## Spred3 – Sprouty-related, EVH1 domain-containing protein 3 in Mus musculus

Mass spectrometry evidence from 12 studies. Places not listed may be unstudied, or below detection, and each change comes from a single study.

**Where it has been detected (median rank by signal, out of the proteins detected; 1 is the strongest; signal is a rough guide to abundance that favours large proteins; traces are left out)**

* cortical neurons [no. 4400 of 8600 (1 study)]
* brain [no. 4600 of 7500 (2 studies, 3500 to 5800)]
* striatum [no. 5200 of 8800 (1 study)]
* hippocampus [no. 5300 of 7900 (2 studies, 5100 to 5600)]
* thalamus [no. 5800 of 8800 (1 study)]
* cerebral cortex [no. 5900 of 8600 (1 study)]

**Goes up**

* 4 weeks vs 1 week of age — brain of C57BL/6J mice — 1.6-fold (n=9)

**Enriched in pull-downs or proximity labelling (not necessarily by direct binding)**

* PSD95 intrabody-TurboID vs control TurboID, wild-type mice, 1 month — biotinylated proteins captured from hippocampal CA1 pyramidal neurons of mice — 2.9-fold (n=4)
* PSD95 intrabody-TurboID vs control TurboID, wild-type mice, 6 months — biotinylated proteins captured from hippocampal CA1 pyramidal neurons of mice — quantified only in WT 6m PSD95 (n=4)
* PSD95 intrabody-TurboID vs control TurboID — biotinylated proteins captured from hippocampal CA1 pyramidal neurons of mice — 2.6-fold (n=4)
* anti-IgLON5 antibody-induced IgLON5 cluster proximity labeling vs control IgG labeling — primary hippocampal neurons from wild-type neonatal mice cultured to DIV12, biotinylated by antibody-guided proximity labeling — 2.5-fold (n=4)

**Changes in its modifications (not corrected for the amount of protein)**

* Y217 phosphotyrosine (Q6P6N5): Fgfr2 lacking exon 18 vs full-length Fgfr2 — mouse NMuMG mammary epithelial cells stably expressing the indicated construct — 4.7-fold higher (n=3)